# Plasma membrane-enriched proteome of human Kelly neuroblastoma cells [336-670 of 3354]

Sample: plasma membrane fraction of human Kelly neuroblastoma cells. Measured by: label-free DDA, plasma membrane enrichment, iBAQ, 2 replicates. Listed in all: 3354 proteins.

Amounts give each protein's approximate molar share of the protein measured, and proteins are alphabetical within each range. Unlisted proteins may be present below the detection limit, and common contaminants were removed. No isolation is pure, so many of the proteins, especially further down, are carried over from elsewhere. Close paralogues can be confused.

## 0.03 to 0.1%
- ABCB6 ATP-binding cassette sub-family B member 6: known location: cell membrane and mitochondrion
- ACSL3 Fatty acid CoA ligase Acsl3: known location: mitochondrion and peroxisome
- AGK Acylglycerol kinase, mitochondrial: known location: mitochondrion
- AIFM1 Apoptosis-inducing factor 1, mitochondrial: known location: mitochondrion and cytoplasm
- AK2 Adenylate kinase 2, mitochondrial: known location: mitochondrion
- ALDH3A2 Aldehyde dehydrogenase family 3 member A2: known location: microsome membrane and endoplasmic reticulum
- ALYREF THO complex subunit 4: known location: nucleus and cytoplasm
- ANXA6 Annexin A6: known location: cytoplasm and melanosome
- AP2B1 AP-2 complex subunit beta: known location: cell membrane and membrane
- APH1A Gamma-secretase subunit APH-1A: known location: endoplasmic reticulum and Golgi
- APMAP Adipocyte plasma membrane-associated protein: known location: membrane
- ARHGAP36 Rho GTPase-activating protein 36
- ATAD1 Outer mitochondrial transmembrane helix translocase: known location: mitochondrion and peroxisome
- ATP2B1 Plasma membrane calcium-transporting ATPase 1: known location: cell membrane and basolateral cell membrane
- ATP5PD ATP synthase peripheral stalk subunit d, mitochondrial: known location: mitochondrion
- ATP6V1D V-type proton ATPase subunit D: known location: membrane and cytoplasmic vesicle
- ATP6V1E1 V-type proton ATPase subunit E 1: known location: apical cell membrane and cytoplasmic vesicle
- ATP6V1H V-type proton ATPase subunit H: known location: cytoplasmic vesicle and clathrin-coated vesicle membrane
- BAG2 BAG family molecular chaperone regulator 2
- BANF1 Barrier-to-autointegration factor: known location: nucleus and chromosome
- BAX Apoptosis regulator BAX: known location: mitochondrion and cytoplasm
- BCAP31 B-cell receptor-associated protein 31: known location: endoplasmic reticulum
- CACNA2D1 Voltage-dependent calcium channel subunit alpha-2/delta-1: known location: membrane and cell membrane
- CACYBP Calcyclin-binding protein: known location: nucleus and cytoplasm
- CAMKV CaM kinase-like vesicle-associated protein: known location: cell membrane and cytoplasmic vesicle membrane
- CASK Peripheral plasma membrane protein CASK: known location: nucleus and cytoplasm
- CCDC47 PAT complex subunit CCDC47: known location: endoplasmic reticulum and rough endoplasmic reticulum membrane
- CCT4 T-complex protein 1 subunit delta: known location: cytoplasm and melanosome
- CCT5 T-complex protein 1 subunit epsilon: known location: cytoplasm and cytoskeleton
- CCT8 T-complex protein 1 subunit theta: known location: cytoplasm and cytoskeleton
- CDC42SE1 CDC42 small effector protein 1: known location: cytoplasm and cytoskeleton
- CDH2 Cadherin-2: known location: cell membrane and sarcolemma
- CDK5 Cyclin-dependent kinase 5: known location: cytoplasm and nucleus
- CERS2 Ceramide synthase 2: known location: endoplasmic reticulum
- CERS5 Ceramide synthase 5: known location: endoplasmic reticulum
- CHCHD3 MICOS complex subunit MIC19: known location: mitochondrion and cytoplasm
- CHP1 Calcineurin B homologous protein 1: known location: nucleus and cytoplasm
- CISD1 CDGSH iron-sulfur domain-containing protein 1: known location: mitochondrion
- CISD2 CDGSH iron-sulfur domain-containing protein 2: known location: endoplasmic reticulum and mitochondrion
- CKB Creatine kinase B-type: known location: cytoplasm and cytosol
- CLTC Clathrin heavy chain 1: known location: cytoplasmic vesicle membrane and membrane
- CMC1 COX assembly mitochondrial protein homolog: known location: mitochondrion
- CNP 2',3'-cyclic-nucleotide 3'-phosphodiesterase: known location: membrane and melanosome
- CNPY2 Protein canopy homolog 2: known location: endoplasmic reticulum
- CNTFR Ciliary neurotrophic factor receptor subunit alpha: known location: cell membrane
- CNTN1 Contactin-1: known location: cell membrane
- COA3 Cytochrome c oxidase assembly factor 3 homolog, mitochondrial: known location: mitochondrion
- COX20 Cytochrome c oxidase assembly protein COX20, mitochondrial: known location: mitochondrion
- COX6A1 Cytochrome c oxidase subunit 6A1, mitochondrial: known location: mitochondrion
- COX6B1 Cytochrome c oxidase subunit 6B1: known location: mitochondrion
- COX7C Cytochrome c oxidase subunit 7C, mitochondrial: known location: mitochondrion
- CYC1 Cytochrome c1, heme protein, mitochondrial: known location: mitochondrion
- CYP51A1 Lanosterol 14-alpha demethylase: known location: endoplasmic reticulum and microsome membrane
- DAZAP1 DAZ-associated protein 1: known location: cytoplasm and nucleus
- DDR2 Discoidin domain-containing receptor 2: known location: cell membrane
- DDRGK1 DDRGK domain-containing protein 1: known location: endoplasmic reticulum
- DDX5 Probable ATP-dependent RNA helicase DDX5: known location: nucleus and nucleolus
- DLG1 Disks large homolog 1: known location: cell membrane and basolateral cell membrane
- DNAJA1 DnaJ homolog subfamily A member 1: known location: membrane and cytoplasm
- DNAJB11 DnaJ homolog subfamily B member 11: known location: endoplasmic reticulum
- DPM1 Dolichol-phosphate mannosyltransferase subunit 1: known location: endoplasmic reticulum
- DPYSL2 Dihydropyrimidinase-related protein 2: known location: cytoplasm and cytosol
- DYNLL1 Dynein light chain 1, cytoplasmic: known location: cytoplasm and cytoskeleton
- EIF1 Eukaryotic translation initiation factor 1: known location: cytoplasm
- EIF4A1 Eukaryotic initiation factor 4A-I: known location: cytoplasm and perinuclear region
- EMC2 ER membrane protein complex subunit 2: known location: endoplasmic reticulum
- EMC3 ER membrane protein complex subunit 3: known location: endoplasmic reticulum
- EPB41 Protein 4.1: known location: cytoplasm and cytoskeleton
- ERGIC3 Endoplasmic reticulum-Golgi intermediate compartment protein 3: known location: endoplasmic reticulum and Golgi
- ERLIN1 Erlin-1: known location: endoplasmic reticulum
- ERO1A ERO1-like protein alpha: known location: endoplasmic reticulum and Golgi
- ESYT1 Extended synaptotagmin-1: known location: endoplasmic reticulum and cell membrane
- EXTL2 Exostosin-like 2: known location: endoplasmic reticulum and secreted
- FADS2 Acyl-CoA 6-desaturase: known location: endoplasmic reticulum
- FAF2 FAS-associated factor 2: known location: cytoplasm and lipid droplet
- FAM3C Protein FAM3C: known location: secreted and cytoplasmic vesicle
- FARP1 FERM, ARHGEF and pleckstrin domain-containing protein 1: known location: cell membrane and synapse
- FASN Fatty acid synthase: known location: cytoplasm and melanosome
- FKBP10 Peptidyl-prolyl cis-trans isomerase FKBP10: known location: endoplasmic reticulum
- FKBP2 Peptidyl-prolyl cis-trans isomerase FKBP2: known location: endoplasmic reticulum
- FKBP8 Peptidyl-prolyl cis-trans isomerase FKBP8: known location: mitochondrion
- FSCN1 Fascin: known location: cytoplasm and cytosol
- FUNDC2 FUN14 domain-containing protein 2: known location: mitochondrion and nucleus
- GALNT2 Polypeptide N-acetylgalactosaminyltransferase 2: known location: Golgi and secreted
- GLG1 Golgi apparatus protein 1: known location: Golgi and cytoplasm
- GNA13 Guanine nucleotide-binding protein subunit alpha-13: known location: cell membrane and melanosome
- GNAQ Guanine nucleotide-binding protein G(q) subunit alpha: known location: cell membrane and Golgi
- GOLIM4 Golgi integral membrane protein 4: known location: Golgi and endosome membrane
- GOSR2 Golgi SNAP receptor complex member 2: known location: Golgi and endoplasmic reticulum
- GPM6A Neuronal membrane glycoprotein M6-a: known location: cell membrane and cell projection
- H1-0 Histone H1.0: known location: nucleus and chromosome
- HACD2 Very-long-chain (3R)-3-hydroxyacyl-CoA dehydratase 2: known location: endoplasmic reticulum
- HADHB Trifunctional enzyme subunit beta, mitochondrial: known location: mitochondrion and endoplasmic reticulum
- HIGD2A HIG1 domain family member 2A, mitochondrial: known location: mitochondrion
- HINT1 Adenosine 5'-monophosphoramidase HINT1: known location: cytoplasm and nucleus
- HM13 Signal peptide peptidase: known location: endoplasmic reticulum and membrane
- HMGB1/HMGB1P1 High mobility group protein B1: known location: nucleus and chromosome
- HNRNPL Heterogeneous nuclear ribonucleoprotein L: known location: nucleus and nucleoplasm
- HNRNPU Heterogeneous nuclear ribonucleoprotein U: known location: nucleus and chromosome
- HS2ST1 Heparan sulfate 2-O-sulfotransferase 1: known location: Golgi
- HSD17B10 3-hydroxyacyl-CoA dehydrogenase type-2: known location: mitochondrion
- HSPA9 Stress-70 protein, mitochondrial: known location: mitochondrion and nucleus
- HYOU1 Hypoxia up-regulated protein 1: known location: endoplasmic reticulum
- IGF2 Insulin-like growth factor 2: known location: secreted
- IGSF3 Immunoglobulin superfamily member 3: known location: membrane
- KDELR1 ER lumen protein-retaining receptor 1: known location: Golgi and cytoplasmic vesicle
- KPNB1 Importin subunit beta-1: known location: cytoplasm and nucleus
- KRTCAP2 Dolichyl-diphosphooligosaccharide--protein glycosyltransferase subunit KCP2: known location: endoplasmic reticulum
- L1CAM Neural cell adhesion molecule L1: known location: cell membrane and cell projection
- LAMTOR2 Ragulator complex protein LAMTOR2: known location: late endosome membrane and lysosome
- LDHA L-lactate dehydrogenase A chain: known location: cytoplasm
- LIN7A Protein lin-7 homolog A: known location: cell membrane and basolateral cell membrane
- LNPK Endoplasmic reticulum junction formation protein lunapark: known location: endoplasmic reticulum
- M6PR Cation-dependent mannose-6-phosphate receptor: known location: lysosome
- MANF Mesencephalic astrocyte-derived neurotrophic factor: known location: secreted and endoplasmic reticulum
- MAP1LC3B/MAP1LC3B2 Microtubule-associated protein 1 light chain 3 beta: known location: cytoplasmic vesicle and autophagosome membrane
- MCFD2 Multiple coagulation factor deficiency protein 2: known location: endoplasmic reticulum and Golgi
- MGST3 Glutathione S-transferase 3, mitochondrial: known location: mitochondrion
- MIX23 Protein MIX23
- MLEC Malectin: known location: endoplasmic reticulum
- MMGT1 ER membrane protein complex subunit 5: known location: endoplasmic reticulum and Golgi
- MSMO1 Methylsterol monooxygenase 1: known location: endoplasmic reticulum
- MT-ATP8 ATP synthase F(0) complex subunit 8: known location: mitochondrion
- MXRA8 Matrix remodeling-associated protein 8: known location: cell membrane and cell junction
- MYL12A/MYL12B/MYL9 Myosin regulatory light chain 12A
- NAP1L1 Nucleosome assembly protein 1-like 1: known location: nucleus and melanosome
- NDUFA12 NADH dehydrogenase [ubiquinone] 1 alpha subcomplex subunit 12: known location: mitochondrion
- NDUFA13 NADH dehydrogenase [ubiquinone] 1 alpha subcomplex subunit 13: known location: mitochondrion and nucleus
- NDUFB1 NADH dehydrogenase [ubiquinone] 1 beta subcomplex subunit 1: known location: mitochondrion
- NDUFB4 NADH dehydrogenase [ubiquinone] 1 beta subcomplex subunit 4: known location: mitochondrion
- NDUFS2 NADH dehydrogenase [ubiquinone] iron-sulfur protein 2, mitochondrial: known location: mitochondrion
- NDUFS3 NADH dehydrogenase [ubiquinone] iron-sulfur protein 3, mitochondrial: known location: mitochondrion
- NENF Neudesin: known location: secreted and extracellular space
- NME1 Nucleoside diphosphate kinase A: known location: cytoplasm and nucleus
- NNT NAD(P) transhydrogenase, mitochondrial: known location: mitochondrion
- NRAS GTPase NRas: known location: cell membrane and Golgi
- NSF Vesicle-fusing ATPase: known location: cytoplasm
- OCIAD1 OCIA domain-containing protein 1: known location: endosome
- PALS2 Protein PALS2: known location: membrane
- PANX1 Pannexin-1: known location: cell membrane and endoplasmic reticulum
- PARP1 Poly [ADP-ribose] polymerase 1: known location: chromosome and nucleus
- PCBP2 Poly(rC)-binding protein 2: known location: nucleus and cytoplasm
- PEBP1 Phosphatidylethanolamine-binding protein 1: known location: cytoplasm
- PGAM1 Phosphoglycerate mutase 1
- PGAM5 Serine/threonine-protein phosphatase PGAM5, mitochondrial: known location: mitochondrion
- PGK1 Phosphoglycerate kinase 1: known location: cytoplasm and cytosol
- PGRMC1 Membrane-associated progesterone receptor component 1: known location: microsome membrane and smooth endoplasmic reticulum membrane
- PLXNB2 Plexin-B2: known location: cell membrane
- PODXL2 Podocalyxin-like protein 2: known location: membrane
- PON2 Serum paraoxonase/arylesterase 2: known location: membrane
- POR NADPH--cytochrome P450 reductase: known location: endoplasmic reticulum
- PPP2CA Serine/threonine-protein phosphatase 2A catalytic subunit alpha isoform: known location: cytoplasm and nucleus
- PPT1 Palmitoyl-protein thioesterase 1: known location: lysosome and secreted
- PRAF2 PRA1 family protein 2: known location: endosome membrane
- PRDX2 Peroxiredoxin-2: known location: cytoplasm
- PRDX3 Thioredoxin-dependent peroxide reductase, mitochondrial: known location: mitochondrion and cytoplasm
- PRDX4 Peroxiredoxin-4: known location: cytoplasm and endoplasmic reticulum
- PREB Guanine nucleotide-exchange factor SEC12: known location: endoplasmic reticulum and nucleus
- PSMB3 Proteasome subunit beta type-3: known location: cytoplasm and nucleus
- PTBP1 Polypyrimidine tract-binding protein 1: known location: nucleus
- PTGES2 Prostaglandin E synthase 2: known location: Golgi and cytoplasm
- PTK7 Inactive tyrosine-protein kinase 7: known location: membrane and cell junction
- PTMA Prothymosin alpha: known location: nucleus
- RAB13 Ras-related protein Rab-13: known location: cell membrane and cytoplasmic vesicle membrane
- RAB1B Ras-related protein Rab-1B: known location: cytoplasm and membrane
- RAB21 Ras-related protein Rab-21: known location: endoplasmic reticulum and Golgi
- RAB22A Ras-related protein Rab-22A: known location: endosome membrane and cell membrane
- RACK1 Small ribosomal subunit protein RACK1: known location: cell membrane and cytoplasm
- RAP2C Ras-related protein Rap-2c: known location: cytoplasm and recycling endosome membrane
- RBM8A RNA-binding protein 8A: known location: nucleus and cytoplasm
- RDH11 Retinol dehydrogenase 11: known location: endoplasmic reticulum
- REEP5 Receptor expression-enhancing protein 5: known location: endoplasmic reticulum and sarcoplasmic reticulum membrane
- RHOG Rho-related GTP-binding protein RhoG: known location: cell membrane
- RPL13A Large ribosomal subunit protein uL13: known location: cytoplasm
- RPL32 Large ribosomal subunit protein eL32: known location: cytoplasm
- RPS10/RPS10P5 Small ribosomal subunit protein eS10: known location: cytoplasm and nucleus
- RPS13 Small ribosomal subunit protein uS15: known location: cytoplasm and nucleus
- RPS15A Small ribosomal subunit protein uS8: known location: cytoplasm and nucleus
- RPS16 Small ribosomal subunit protein uS9: known location: cytoplasm and nucleus
- RPS2 Small ribosomal subunit protein uS5: known location: cytoplasm and nucleus
- RPS3 Small ribosomal subunit protein uS3: known location: cytoplasm and nucleus
- RPS3A Small ribosomal subunit protein eS1: known location: cytoplasm and nucleus
- RPS4X Small ribosomal subunit protein eS4, X isoform: known location: cytoplasm and nucleus
- RPS5 Small ribosomal subunit protein uS7: known location: cytoplasm and nucleus
- RPS9 Small ribosomal subunit protein uS4: known location: cytoplasm and nucleus
- RPSA Small ribosomal subunit protein uS2: known location: cell membrane and cytoplasm
- RTN3 Reticulon-3: known location: endoplasmic reticulum and Golgi
- SCAMP1 Secretory carrier-associated membrane protein 1: known location: Golgi and recycling endosome membrane
- SCD Stearoyl-CoA desaturase: known location: endoplasmic reticulum
- SCRIB Protein scribble homolog: known location: cell membrane and cell junction
- SDHA Succinate dehydrogenase [ubiquinone] flavoprotein subunit, mitochondrial: known location: mitochondrion
- SEC11A Signal peptidase complex catalytic subunit SEC11A: known location: endoplasmic reticulum
- SEC62 Translocation protein SEC62: known location: endoplasmic reticulum
- SEC63 Translocation protein SEC63 homolog: known location: endoplasmic reticulum
- SEPTIN7 Septin-7: known location: cytoplasm and chromosome
- SET Protein SET: known location: cytoplasm and cytosol
- SLC25A1 Tricarboxylate transport protein, mitochondrial: known location: mitochondrion
- SLC25A4 ADP/ATP translocase 1: known location: mitochondrion and membrane
- SLC25A5 ADP/ATP translocase 2: known location: mitochondrion and membrane
- SLC30A1 Proton-coupled zinc antiporter SLC30A1: known location: cell membrane and basolateral cell membrane
- SLC31A1 High affinity copper uptake protein 1: known location: cell membrane and early endosome membrane
- SLC35A4 SLC35A4 upstream open reading frame protein: known location: mitochondrion
- SLC39A14 Metal cation symporter ZIP14: known location: cell membrane and apical cell membrane
- SLC7A1 High affinity cationic amino acid transporter 1: known location: cell membrane
- SLC7A5 Large neutral amino acids transporter small subunit 1: known location: apical cell membrane and cell membrane
- SNAP23 Synaptosomal-associated protein 23: known location: cell membrane and synapse
- SND1 Staphylococcal nuclease domain-containing protein 1: known location: cytoplasm and nucleus
- SNU13 NHP2-like protein 1: known location: nucleus and nucleolus
- SOD1 Superoxide dismutase [Cu-Zn]: known location: cytoplasm and nucleus
- SPTAN1 Spectrin alpha chain, non-erythrocytic 1: known location: cytoplasm and cytoskeleton
- SRSF2 Serine/arginine-rich splicing factor 2: known location: nucleus and nucleoplasm
- SSR1 Translocon-associated protein subunit alpha: known location: endoplasmic reticulum
- ST13/ST13P5/ST13P4 Hsc70-interacting protein: known location: cytoplasm
- STT3A Dolichyl-diphosphooligosaccharide--protein glycosyltransferase subunit STT3A: known location: endoplasmic reticulum
- STX10 Syntaxin-10: known location: Golgi
- STX16 Syntaxin-16: known location: Golgi and cytoplasm
- STX1A Syntaxin-1A: known location: cytoplasmic vesicle and secretory vesicle
- STX6 Syntaxin-6: known location: Golgi and recycling endosome membrane
- STXBP1 Syntaxin-binding protein 1: known location: cytoplasm and cytosol
- SUMF2 Inactive C-alpha-formylglycine-generating enzyme 2: known location: endoplasmic reticulum
- SV2A Synaptic vesicle glycoprotein 2A: known location: presynapse and cytoplasmic vesicle
- SYNGR1 Synaptogyrin-1: known location: cytoplasmic vesicle and secretory vesicle
- SYNGR2 Synaptogyrin-2: known location: cytoplasmic vesicle membrane and cytoplasmic vesicle
- TCP1 T-complex protein 1 subunit alpha: known location: cytoplasm and cytosol
- TECR Very-long-chain enoyl-CoA reductase: known location: endoplasmic reticulum
- TIMM50 Mitochondrial import inner membrane translocase subunit TIM50: known location: mitochondrion and nucleus
- TIMM8B Mitochondrial import inner membrane translocase subunit Tim8 B: known location: mitochondrion
- TIMM9 Mitochondrial import inner membrane translocase subunit Tim9: known location: mitochondrion
- TIPRL TIP41-like protein: known location: cytoplasm
- TM9SF4 Transmembrane 9 superfamily member 4: known location: membrane and Golgi
- TMED4 Transmembrane emp24 domain-containing protein 4: known location: endoplasmic reticulum
- TMED9 Transmembrane emp24 domain-containing protein 9: known location: endoplasmic reticulum and Golgi
- TMEM109 Voltage-gated monoatomic cation channel TMEM109: known location: nucleus and endoplasmic reticulum
- TMEM119 Transmembrane protein 119: known location: cell membrane and cytoplasm
- TMEM192 Transmembrane protein 192: known location: lysosome and late endosome
- TMEM205 Transmembrane protein 205: known location: membrane
- TMEM230 Transmembrane protein 230: known location: membrane and Golgi
- TMEM258 Dolichyl-diphosphooligosaccharide--protein glycosyltransferase subunit TMEM258: known location: membrane and endoplasmic reticulum
- TMEM43 Transmembrane protein 43: known location: endoplasmic reticulum and nucleus
- TMX1 Thioredoxin-related transmembrane protein 1: known location: endoplasmic reticulum and mitochondrion
- TOMM20 Mitochondrial import receptor subunit TOM20 homolog: known location: mitochondrion
- TOMM5 Mitochondrial import receptor subunit TOM5 homolog: known location: mitochondrion
- TOMM6 Mitochondrial import receptor subunit TOM6 homolog: known location: mitochondrion
- TSPO Translocator protein: known location: mitochondrion
- TUBB8 Tubulin beta-8 chain: known location: cytoplasm and cytoskeleton
- TXN Thioredoxin: known location: nucleus and cytoplasm
- UBA52 Ubiquitin-ribosomal protein eL40 fusion protein: known location: cytoplasm and nucleus
- UBE2N Ubiquitin-conjugating enzyme E2 N: known location: nucleus and cytoplasm
- UQCRFS1/UQCRFS1P1 Cytochrome b-c1 complex subunit Rieske, mitochondrial: known location: mitochondrion
- UQCRQ Cytochrome b-c1 complex subunit 8: known location: mitochondrion
- VAMP2 Vesicle-associated membrane protein 2: known location: cytoplasmic vesicle and secretory vesicle
- VAMP7 Vesicle-associated membrane protein 7: known location: cytoplasmic vesicle and secretory vesicle membrane
- VKORC1L1 Vitamin K epoxide reductase complex subunit 1-like protein 1: known location: endoplasmic reticulum
- VPS45 Vacuolar protein sorting-associated protein 45: known location: Golgi and endosome membrane
- XRCC5 X-ray repair cross-complementing protein 5: known location: nucleus and nucleolus
- YIF1B Protein YIF1B: known location: endoplasmic reticulum and Golgi
- YIPF3 Protein YIPF3: known location: cell membrane and cytoplasm
- YWHAH 14-3-3 protein eta

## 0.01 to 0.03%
- ACTR1A Alpha-centractin: known location: cytoplasm and cytoskeleton
- ADAM10 Disintegrin and metalloproteinase domain-containing protein 10: known location: cell membrane and Golgi
- AGPAT5 1-acyl-sn-glycerol-3-phosphate acyltransferase epsilon: known location: endoplasmic reticulum and nucleus
- AHCY Adenosylhomocysteinase: known location: cytoplasm and melanosome
- AHSA1 Activator of 90 kDa heat shock protein ATPase homolog 1: known location: cytoplasm and cytosol
- APOO MICOS complex subunit MIC26: known location: mitochondrion and secreted
- ARVCF Splicing regulator ARVCF: known location: cell junction and adherens junction
- BCAP29 B-cell receptor-associated protein 29: known location: endoplasmic reticulum
- BET1 BET1 homolog: known location: endoplasmic reticulum and Golgi
- BRI3 Membrane protein BRI3: known location: lysosome and cytoplasm
- CADM1 Cell adhesion molecule 1: known location: cell membrane and synapse
- CAPZA1 F-actin-capping protein subunit alpha-1: known location: cytoplasm and cytoskeleton
- CD200 OX-2 membrane glycoprotein: known location: cell membrane
- CLN6 Ceroid-lipofuscinosis neuronal protein 6: known location: endoplasmic reticulum
- CSE1L Exportin-2: known location: cytoplasm and nucleus
- DDC Aromatic-L-amino-acid decarboxylase
- DERL2 Derlin-2: known location: endoplasmic reticulum
- DHX9 ATP-dependent RNA helicase A: known location: nucleus and nucleoplasm
- EEF1B2 Elongation factor 1-beta
- EMC1 ER membrane protein complex subunit 1: known location: endoplasmic reticulum
- ERGIC1 Endoplasmic reticulum-Golgi intermediate compartment protein 1: known location: endoplasmic reticulum and Golgi
- FABP5 Fatty acid-binding protein 5: known location: cytoplasm and nucleus
- FKBP3 Peptidyl-prolyl cis-trans isomerase FKBP3: known location: nucleus
- H1-10 Histone H1.10: known location: nucleus and chromosome
- HNRNPD Heterogeneous nuclear ribonucleoprotein D0: known location: nucleus and cytoplasm
- HSD17B4 Peroxisomal multifunctional enzyme type 2: known location: peroxisome
- HSPE1 10 kDa heat shock protein, mitochondrial: known location: mitochondrion
- IGF2BP1 Insulin-like growth factor 2 mRNA-binding protein 1: known location: nucleus and cytoplasm
- ILF2 Interleukin enhancer-binding factor 2: known location: nucleus and nucleolus
- ILVBL 2-hydroxyacyl-CoA lyase 2: known location: endoplasmic reticulum
- LEPROTL1 Leptin receptor overlapping transcript-like 1: known location: membrane
- LIN7C Protein lin-7 homolog C: known location: cell membrane and basolateral cell membrane
- MAGED2 Melanoma-associated antigen D2
- MAGT1 Dolichyl-diphosphooligosaccharide--protein glycosyltransferase subunit MAGT1: known location: cell membrane and endoplasmic reticulum
- MOGS Mannosyl-oligosaccharide glucosidase: known location: endoplasmic reticulum
- MTPN Myotrophin: known location: cytoplasm and nucleus
- NCLN BOS complex subunit NCLN: known location: endoplasmic reticulum
- NDUFAB1 Acyl carrier protein, mitochondrial: known location: mitochondrion
- NDUFS4 NADH dehydrogenase [ubiquinone] iron-sulfur protein 4, mitochondrial: known location: mitochondrion
- NDUFV1 NADH dehydrogenase [ubiquinone] flavoprotein 1, mitochondrial: known location: mitochondrion
- NHERF1 Na(+)/H(+) exchange regulatory cofactor NHE-RF1: known location: cytoplasm and apical cell membrane
- NSG2 Neuronal vesicle trafficking-associated protein 2: known location: membrane and Golgi
- NUP210 Nuclear pore membrane glycoprotein 210: known location: nucleus and nuclear pore complex
- OPA1 Dynamin-like GTPase OPA1, mitochondrial: known location: mitochondrion
- PAM16 Mitochondrial import inner membrane translocase subunit TIM16: known location: mitochondrion
- PLXNA1 Plexin-A1: known location: cell membrane
- POMK Protein O-mannose kinase: known location: endoplasmic reticulum
- PRXL2A Peroxiredoxin-like 2A: known location: cytoplasm and secreted
- PSME3 Proteasome activator complex subunit 3: known location: nucleus and cytoplasm
- PTTG1IP Pituitary tumor-transforming gene 1 protein-interacting protein: known location: membrane and cytoplasm
- RBBP4 Histone-binding protein RBBP4: known location: nucleus and chromosome
- RHOB Rho-related GTP-binding protein RhoB: known location: late endosome membrane and cell membrane
- RMDN3 Regulator of microtubule dynamics protein 3: known location: mitochondrion and cytoplasm
- RPL26 Large ribosomal subunit protein uL24: known location: cytoplasm
- RPS12 Small ribosomal subunit protein eS12: known location: cytoplasm and nucleus
- RPS24 Small ribosomal subunit protein eS24: known location: cytoplasm and nucleus
- SCAMP5 Secretory carrier-associated membrane protein 5: known location: cell membrane and Golgi
- SDCBP Syntenin-1: known location: cell junction and focal adhesion
- SDF2L1 Stromal cell-derived factor 2-like protein 1: known location: endoplasmic reticulum
- SEPTIN6 Septin-6: known location: cytoplasm and cytoskeleton
- SLC39A6 Zinc transporter ZIP6: known location: cell membrane and cell projection
- SMIM20 Small integral membrane protein 20: known location: mitochondrion and secreted
- SSBP1 Single-stranded DNA-binding protein, mitochondrial: known location: mitochondrion
- STT3B Dolichyl-diphosphooligosaccharide--protein glycosyltransferase subunit STT3B: known location: endoplasmic reticulum
- STX8 Syntaxin-8: known location: membrane
- TIMM17A Mitochondrial import inner membrane translocase subunit Tim17-A: known location: mitochondrion
- TIMM17B Mitochondrial import inner membrane translocase subunit Tim17-B: known location: mitochondrion
- TIMM23/TIMM23B Mitochondrial import inner membrane translocase subunit Tim23: known location: mitochondrion
- TMEM165 Putative divalent cation/proton antiporter TMEM165: known location: Golgi
- TRAP1 Heat shock protein 75 kDa, mitochondrial: known location: mitochondrion
- TUBB3 Tubulin beta-3 chain: known location: cytoplasm and cytoskeleton
- TXNDC5 Thioredoxin domain-containing protein 5: known location: endoplasmic reticulum
- UBE2L3/UBE2L5 Ubiquitin-conjugating enzyme E2 L3: known location: nucleus and cytoplasm
- UFSP2 Ufm1-specific protease 2: known location: endoplasmic reticulum and cytoplasm
- WDFY1 WD repeat and FYVE domain-containing protein 1: known location: early endosome
- YWHAB 14-3-3 protein beta/alpha: known location: cytoplasm and melanosome
- ZMPSTE24 CAAX prenyl protease 1 homolog: known location: endoplasmic reticulum and nucleus